**A0A0D9RW73 3-oxoacid CoA-transferase 1 in Chlorocebus sabaeus**

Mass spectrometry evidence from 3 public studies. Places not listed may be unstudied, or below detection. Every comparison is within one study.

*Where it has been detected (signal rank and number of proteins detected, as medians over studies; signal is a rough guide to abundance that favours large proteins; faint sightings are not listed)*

  Vero E6 cells [#1800 of 6100 (1 study)]
  Vero E6 cells (Chlorocebus sabaeus with Severe acute respiratory syndrome coronavirus 2) [#2200 of 5300 (2 studies, 1700 to 2700)]
  COS-7 cells [#4400 of 7900 (1 study)]